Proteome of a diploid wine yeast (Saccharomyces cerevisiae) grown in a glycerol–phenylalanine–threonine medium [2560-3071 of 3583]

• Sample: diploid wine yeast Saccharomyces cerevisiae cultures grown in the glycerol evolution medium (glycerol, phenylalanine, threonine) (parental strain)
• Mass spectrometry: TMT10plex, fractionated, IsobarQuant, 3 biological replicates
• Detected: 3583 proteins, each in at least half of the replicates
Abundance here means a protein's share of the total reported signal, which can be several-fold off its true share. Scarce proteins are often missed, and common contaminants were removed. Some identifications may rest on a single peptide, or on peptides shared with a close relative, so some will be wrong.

rank	gene_name	abundance (ppm)	seen_in
2560	TGL2	47	3/3
2561	PXA2	47	3/3
2562	VPS9	47	3/3
2563	DEP1	47	3/3
2564	ELO1	47	3/3
2565	YMR124W	47	3/3
2566	SAF1	46	3/3
2567	ACF2	46	3/3
2568	YGR021W	46	3/3
2569	TFC4	46	3/3
2570	MAM33	46	3/3
2571	NTF2	46	3/3
2572	RAD4	46	3/3
2573	PLP2	46	3/3
2574	FET3	46	3/3
2575	KEI1	46	3/3
2576	RIX7	46	3/3
2577	NMA2	46	3/3
2578	SSL1	46	3/3
2579	MRX10	46	3/3
2580	YJL070C	46	3/3
2581	BNI5	46	3/3
2582	DGR2	46	3/3
2583	INP51	46	3/3
2584	SER2	45	3/3
2585	VMS1	45	3/3
2586	RPB7	45	3/3
2587	COG8	45	3/3
2588	ARL1	45	3/3
2589	KNS1	45	3/3
2590	BTS1	45	3/3
2591	YCR090C	45	3/3
2592	DMA2	45	3/3
2593	RPF1	45	3/3
2594	SIL1	45	3/3
2595	ISA2	45	3/3
2596	TAT1	45	3/3
2597	YOR111W	45	3/3
2598	HBS1	44	3/3
2599	ATE1	44	3/3
2600	BRF1	44	3/3
2601	TAF10	44	3/3
2602	ARE1	44	3/3
2603	ARF1	44	3/3
2604	RTS2	44	3/3
2605	SMI1	44	3/3
2606	DSS4	44	3/3
2607	PET112	44	3/3
2608	MRPS12	44	3/3
2609	MRP13	44	3/3
2610	PHR1	44	3/3
2611	BCS1	44	3/3
2612	UBC4	44	3/3
2613	UBP12	44	3/3
2614	ERV14	44	3/3
2615	PUT1	44	3/3
2616	AI4	43	3/3
2617	PTH2	43	3/3
2618	EMW1	43	3/3
2619	OCA5	43	3/3
2620	TUB3	43	3/3
2621	DPH6	43	3/3
2622	YGL114W	43	3/3
2623	YBR230W-A	43	3/3
2624	ARD1	43	3/3
2625	YOL107W	43	3/3
2626	BUD2	43	3/3
2627	CFT2	43	3/3
2628	MTC3	43	3/3
2629	QRI7	43	3/3
2630	CTK1	43	3/3
2631	SPS100	43	3/3
2632	ARH1	43	3/3
2633	STU2	42	3/3
2634	UTP18	42	3/3
2635	RBA50	42	3/3
2636	PFF1	42	3/3
2637	LOT6	42	3/3
2638	LST8	42	3/3
2639	HAL9	42	3/3
2640	PHA2	42	3/3
2641	SNX3	42	3/3
2642	IMP2'	42	3/3
2643	LTP1	42	3/3
2644	YIP4	42	3/3
2645	YPT53	41	3/3
2646	AIF1	41	3/3
2647	GEM1	41	3/3
2648	XRS2	41	3/3
2649	VPS15	41	3/3
2650	TIF6	41	3/3
2651	IOC3	41	3/3
2652	RPN13	41	3/3
2653	PEX29	41	3/3
2654	ANR2	41	3/3
2655	GTR1	41	3/3
2656	FET5	41	3/3
2657	SDO1	41	3/3
2658	SEC5	40	3/3
2659	HSH155	40	3/3
2660	SPP381	40	3/3
2661	ULA1	40	3/3
2662	YBL059W	40	3/3
2663	TMA16	40	3/3
2664	HIF1	40	3/3
2665	MKS1	40	3/3
2666	TIM8	40	3/3
2667	OST5	40	3/3
2668	CPD1	40	3/3
2669	VIR1	40	3/3
2670	SBH2	40	3/3
2671	MPP6	40	3/3
2672	FAP7	40	3/3
2673	YOS9	40	3/3
2674	IPI3	39	3/3
2675	PGM1	39	3/3
2676	MDJ2	39	3/3
2677	NBA1	39	3/3
2678	MBP1	39	3/3
2679	FMT1	39	3/3
2680	PKP1	39	3/3
2681	HUA1	39	3/3
2682	AIM7	39	3/3
2683	AKR1	39	3/3
2684	TPT1	39	3/3
2685	SLM3	39	3/3
2686	CGI121	39	3/3
2687	GPI8	39	3/3
2688	MNR2	39	3/3
2689	UBP10	39	3/3
2690	RFA3	38	3/3
2691	RPL7B	38	3/3
2692	DCD1	38	3/3
2693	ARP6	38	3/3
2694	TRM732	38	3/3
2695	PDR17	38	3/3
2696	RRS1	38	3/3
2697	TAF8	38	3/3
2698	SLH1	38	3/3
2699	BNI4	38	3/3
2700	YLF2	38	3/3
2701	ERG4	38	3/3
2702	CEP3	38	3/3
2703	ALG2	38	3/3
2704	PKR1	37	3/3
2705	SLX9	37	3/3
2706	YDR415C	37	3/3
2707	ATP6	37	3/3
2708	SKG3	37	3/3
2709	RQC1	37	3/3
2710	RPS14B	37	2/3
2711	ERG2	37	3/3
2712	YPL107W	37	3/3
2713	TRM11	37	3/3
2714	VSB1	37	3/3
2715	RAD3	37	3/3
2716	VPS33	37	3/3
2717	TIM17	37	3/3
2718	DBP6	37	3/3
2719	ERG25	37	3/3
2720	KEX1	37	3/3
2721	RGR1	36	3/3
2722	RAI1	36	3/3
2723	MIX14	36	3/3
2724	SHH3	36	3/3
2725	ACF4	36	3/3
2726	YLR149C	36	3/3
2727	OPY1	36	3/3
2728	MRPL19	36	3/3
2729	AGC1	36	3/3
2730	HPR1	36	3/3
2731	SAP1	36	3/3
2732	LTV1	36	3/3
2733	SPC97	36	3/3
2734	YER134C	36	3/3
2735	PET191	36	3/3
2736	PEX3	36	3/3
2737	FUN30	36	3/3
2738	PIG2	36	3/3
2739	GRX7	36	3/3
2740	ARG82	35	3/3
2741	PGC1	35	3/3
2742	ECM30	35	3/3
2743	YAP1801	35	3/3
2744	SSF1	35	3/3
2745	ILV6	35	3/3
2746	MOG1	35	3/3
2747	MSO1	35	3/3
2748	PTH1	35	3/3
2749	NOG2	35	3/3
2750	DSK2	35	3/3
2751	SKI7	35	3/3
2752	SYO1	35	3/3
2753	NIT2	34	3/3
2754	AQY3	34	3/3
2755	SPC3	34	3/3
2756	TIM18	34	3/3
2757	RRD2	34	3/3
2758	SUE1	34	3/3
2759	PPS1	34	3/3
2760	YLL032C	34	3/3
2761	TRS130	34	3/3
2762	HTL1	34	3/3
2763	SSK2	34	3/3
2764	ECM38	34	3/3
2765	SCY1	34	3/3
2766	ALT2	34	3/3
2767	DCK1	34	3/3
2768	TCD1	34	3/3
2769	POP5	34	3/3
2770	MRX5	34	3/3
2771	SAC7	34	3/3
2772	YMR206W	34	3/3
2773	HAT2	33	3/3
2774	MGT1	33	3/3
2775	MIL1	33	3/3
2776	CLF1	33	3/3
2777	PFA4	33	3/3
2778	INP52	33	3/3
2779	MRPS8	33	3/3
2780	HOG1	33	3/3
2781	RTT10	33	3/3
2782	MRH4	33	3/3
2783	GIM3	33	3/3
2784	RAD52	33	3/3
2785	YAP3	33	3/3
2786	YHR045W	33	3/3
2787	MUP1	33	3/3
2788	SHE2	33	3/3
2789	SRB2	32	3/3
2790	PAC10	32	3/3
2791	MTG2	32	3/3
2792	GNP1	32	3/3
2793	PER33	32	3/3
2794	RPL31B	32	3/3
2795	YDR115W	32	3/3
2796	YGL039W	32	3/3
2797	ORT1	32	3/3
2798	CLD1	32	3/3
2799	SET3	32	3/3
2800	NNF2	32	3/3
2801	PCI8	32	3/3
2802	HER2	32	3/3
2803	FCY1	32	3/3
2804	MNN11	32	3/3
2805	SAM35	32	3/3
2806	UTR1	32	3/3
2807	YNL108C	32	3/3
2808	DAL82	32	3/3
2809	INA17	32	3/3
2810	POR2	32	3/3
2811	CGR1	32	3/3
2812	SPP41	32	3/3
2813	AI1	32	3/3
2814	TAH1	32	3/3
2815	VPS38	31	3/3
2816	TRI1	31	3/3
2817	NSG2	31	3/3
2818	VPS52	31	3/3
2819	YLR352W	31	3/3
2820	SLU7	31	3/3
2821	YKL023C-A	31	3/3
2822	ATG38	31	3/3
2823	USE1	31	3/3
2824	SWM2	31	3/3
2825	RPH1	31	3/3
2826	RAD18	31	3/3
2827	COX14	31	3/3
2828	AVL9	31	3/3
2829	SIP2	31	3/3
2830	MDY2	31	3/3
2831	SAL1	31	3/3
2832	SAP30	31	3/3
2833	ALG1	31	3/3
2834	DPB4	30	3/3
2835	SNC2	30	3/3
2836	CCA1	30	3/3
2837	RKM4	30	3/3
2838	PER1	30	3/3
2839	POP1	30	3/3
2840	NVJ1	30	3/3
2841	MED1	30	3/3
2842	CMC1	30	3/3
2843	ASP1	30	3/3
2844	SFH1	30	3/3
2845	RTT109	30	3/3
2846	BLI1	30	3/3
2847	YGL140C	30	3/3
2848	SCT1	30	3/3
2849	PAP2	30	3/3
2850	MEU1	30	3/3
2851	PEX19	30	3/3
2852	YHL017W	30	3/3
2853	SWC5	30	3/3
2854	APS3	30	3/3
2855	CBK1	29	3/3
2856	APT2	29	3/3
2857	YIF1	29	3/3
2858	IRC3	29	3/3
2859	YDR239C	29	3/3
2860	GEP7	29	3/3
2861	PET130	29	3/3
2862	MOB1	29	3/3
2863	YIP3	29	3/3
2864	PSD1	29	3/3
2865	PEX14	29	3/3
2866	KEL3	29	3/3
2867	POP7	29	3/3
2868	GPI17	29	3/3
2869	SPE4	29	3/3
2870	MDM32	29	3/3
2871	HIR3	29	3/3
2872	ADD37	29	3/3
2873	SPO7	29	3/3
2874	VPS72	29	3/3
2875	YPR022C	29	3/3
2876	GAL11	28	3/3
2877	TCO89	28	3/3
2878	BUG1	28	3/3
2879	VPS51	28	3/3
2880	IKI1	28	3/3
2881	LDO45	28	3/3
2882	KAP114	28	3/3
2883	CWC22	28	3/3
2884	COG6	28	3/3
2885	YAP1802	28	3/3
2886	DIP5	28	3/3
2887	FYV4	28	3/3
2888	FMP30	28	3/3
2889	ASK10	28	3/3
2890	GPN3	28	3/3
2891	UBC5	28	3/3
2892	CLA4	28	3/3
2893	YCR051W	28	3/3
2894	BER1	28	3/3
2895	YIP5	28	2/3
2896	RHB1	28	3/3
2897	MRX1	27	3/3
2898	RXT3	27	3/3
2899	SFL1	27	3/3
2900	CRM2	27	3/3
2901	FRE5	27	3/3
2902	TRM13	27	3/3
2903	SET5	27	3/3
2904	ERJ5	27	3/3
2905	PET117	27	3/3
2906	TAF9	27	3/3
2907	MSB3	27	3/3
2908	VHC1	27	3/3
2909	YSH1	27	3/3
2910	ATG34	27	3/3
2911	ENA1	27	3/3
2912	SPC29	27	3/3
2913	BEM4	27	3/3
2914	DCP1	27	3/3
2915	YJL016W	27	3/3
2916	NNK1	27	3/3
2917	ECM31	27	3/3
2918	THI7	26	3/3
2919	BCK2	26	3/3
2920	YDR391C	26	3/3
2921	NNT1	26	3/3
2922	SCM3	26	3/3
2923	HRQ1	26	3/3
2924	GPC1	26	3/3
2925	BUB3	26	3/3
2926	SMD2	26	3/3
2927	REG2	26	3/3
2928	CDC13	26	3/3
2929	FAR11	26	3/3
2930	RSE1	26	3/3
2931	PIC2	26	3/3
2932	BUL1	26	3/3
2933	MCM1	26	3/3
2934	CTR3	26	3/3
2935	YDL085C-A	26	3/3
2936	NTA1	26	3/3
2937	NPR2	26	3/3
2938	LGE1	26	3/3
2939	RAD5	26	3/3
2940	BPL1	26	3/3
2941	HMG2	26	3/3
2942	FAR3	25	3/3
2943	YPD1	25	3/3
2944	RPB9	25	3/3
2945	COQ3	25	3/3
2946	YKL133C	25	3/3
2947	FAL1	25	3/3
2948	YNR068C	25	3/3
2949	NOP4	25	3/3
2950	APM4	25	3/3
2951	TRS23	25	3/3
2952	YUH1	25	3/3
2953	POL1	25	3/3
2954	AIM11	25	3/3
2955	TFC6	25	3/3
2956	RSA3	25	3/3
2957	COX16	25	3/3
2958	RGP1	25	3/3
2959	CTR1	25	3/3
2960	DOA4	25	3/3
2961	STL1	25	3/3
2962	PEP5	25	3/3
2963	MGA2	24	3/3
2964	SEN1	24	3/3
2965	LSM6	24	3/3
2966	HPA2	24	3/3
2967	DIB1	24	3/3
2968	MRS2	24	3/3
2969	SEC66	24	3/3
2970	MRS1	24	3/3
2971	DUO1	24	3/3
2972	SPC98	24	3/3
2973	SBH1	24	3/3
2974	SRO9	24	3/3
2975	TAE1	24	3/3
2976	CDC50	24	3/3
2977	RAD2	24	3/3
2978	SMX3	24	3/3
2979	YMR209C	24	3/3
2980	BIM1	23	3/3
2981	TPO1	23	3/3
2982	LTE1	23	3/3
2983	BRE4	23	3/3
2984	MRX4	23	3/3
2985	PGD1	23	3/3
2986	PIN3	23	3/3
2987	AIM6	23	3/3
2988	FRE8	23	3/3
2989	RFX1	23	3/3
2990	AGE1	23	3/3
2991	GEA2	23	3/3
2992	YBR255C-A	23	3/3
2993	YHC1	23	3/3
2994	PMT5	23	3/3
2995	ZRC1	23	3/3
2996	SPC19	23	3/3
2997	PEP12	23	3/3
2998	ESA1	23	3/3
2999	YJL213W	23	3/3
3000	GAT1	23	3/3
3001	VID22	23	3/3
3002	COX10	23	3/3
3003	SEC11	23	3/3
3004	STE50	23	3/3
3005	SWC3	23	3/3
3006	ERO1	23	3/3
3007	SNF8	23	3/3
3008	MRL1	23	3/3
3009	MET8	22	3/3
3010	TAF11	22	3/3
3011	ALY1	22	3/3
3012	RGA1	22	3/3
3013	RTG3	22	3/3
3014	APN1	22	3/3
3015	DSC3	22	3/3
3016	CPP1	22	3/3
3017	USA1	22	3/3
3018	ORC1	22	3/3
3019	AUS1	22	3/3
3020	VPS25	22	3/3
3021	VAN1	22	3/3
3022	LDB7	22	3/3
3023	HUL5	22	3/3
3024	CST26	22	3/3
3025	SCW10	22	3/3
3026	GIN4	21	3/3
3027	ENA2	21	3/3
3028	PHO23	21	3/3
3029	YGK1	21	3/3
3030	ORC2	21	3/3
3031	TOD6	21	3/3
3032	NTC20	21	3/3
3033	SEC20	21	3/3
3034	LAS1	21	3/3
3035	JIP5	21	3/3
3036	VPS36	21	3/3
3037	SPG1	21	3/3
3038	IFH1	21	3/3
3039	AEP1	21	3/3
3040	PSE1	21	3/3
3041	TDA2	21	3/3
3042	THP2	21	3/3
3043	ERV2	21	3/3
3044	MAL31	20	3/3
3045	TFB2	20	3/3
3046	DHR2	20	3/3
3047	NOP8	20	3/3
3048	SPP382	20	3/3
3049	KIN28	20	3/3
3050	GEP4	20	3/3
3051	ATG11	20	3/3
3052	DNF2	20	3/3
3053	ERC1	20	3/3
3054	POP6	20	3/3
3055	GPI15	20	3/3
3056	MSS1	20	3/3
3057	FMS1	20	3/3
3058	LPL1	20	3/3
3059	YER152C	20	3/3
3060	YNR040W	20	3/3
3061	ALF1	20	3/3
3062	BEM3	19	3/3
3063	YJL049W	19	3/3
3064	YGR126W	19	3/3
3065	SMM1	19	3/3
3066	DYN2	19	3/3
3067	TRS31	19	3/3
3068	ERG29	19	3/3
3069	YMC2	19	3/3
3070	POL5	19	3/3
3071	BRN1	19	3/3